20-HETE

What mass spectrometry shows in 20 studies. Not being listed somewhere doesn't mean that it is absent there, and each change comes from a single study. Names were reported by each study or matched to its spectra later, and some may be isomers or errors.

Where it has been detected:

* blood plasma (Homo sapiens)	6 studies
* blood serum (Mus musculus)	3 studies
* blood plasma (Rattus norvegicus)	2 studies
* corpus luteum (Bos taurus)	1 study
* blood serum (Canis lupus familiaris)	1 study
* liver (Homo sapiens)	1 study
* colon mucosa (Homo sapiens)	1 study
* blood serum (Homo sapiens)	1 study
* bronchoalveolar lavage fluid (Macaca mulatta)	1 study
* left lung (Macaca mulatta)	1 study
* right lung (Macaca mulatta)	1 study
* trachea (Macaca mulatta)	1 study
* adipose tissue (Mus musculus)	1 study
* lung (Mus musculus)	1 study
* liver (Mus musculus)	1 study
* blood plasma (Ovis aries)	1 study
* pulmonary artery (Ovis aries)	1 study

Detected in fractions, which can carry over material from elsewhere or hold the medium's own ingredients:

* dermal fibroblasts, culture medium (Mus musculus)	1 study

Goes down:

* blood plasma of male F344 Pirc rats | EPA-FFA vs control diet | 3.3x (n=7)
* tumor-adjacent normal colon of male F344 Pirc rats | EPA-FFA vs control diet | 2.2x (n=7)
* culture medium of primary dermal fibroblasts from mice | knock-in mutant cPLA2α virus vs CMV control virus, in cPLA2α knockout | 1.8x (n=3)